Title: ntrC – Two-component response regulator NtrC in Pseudomonas putida [Q88CY1]

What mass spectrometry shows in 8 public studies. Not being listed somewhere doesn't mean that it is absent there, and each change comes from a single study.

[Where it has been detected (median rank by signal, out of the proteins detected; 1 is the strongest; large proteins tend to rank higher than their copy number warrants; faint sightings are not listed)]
- cultured cells: rank 240 of 2000 (7 studies, 120 to 1200)

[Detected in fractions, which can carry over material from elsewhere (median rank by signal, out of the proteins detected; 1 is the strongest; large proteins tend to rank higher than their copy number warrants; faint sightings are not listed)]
- cultured cells, membranes: rank 130 of 2400 (1 study)

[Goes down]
- membrane-enriched fraction of cultured Pseudomonas putida BIRD-1 ΔaepXVW mutant cells; 2-aminoethylphosphonate as sole phosphorus source vs low phosphate: 7.1× (n=3)
- engineered Pseudomonas putida KT2440 strain grown in M9 minimal medium; L-malate added to D-alanine vs D-alanine alone: 3.5× (n=3)
- Pseudomonas putida KT2440 strain HGL0500 cultured in M9 glucose medium; isoprenol vs no isoprenol: 2.1× (n=3)
- Pseudomonas putida KT2440 strain HGL0638 cultured in M9 glucose medium; isoprenol vs no isoprenol: 2.2× (n=3)
- Pseudomonas putida KT2440 strain HGL0640 cultured in M9 glucose medium; isoprenol vs no isoprenol: 2.5× (n=3)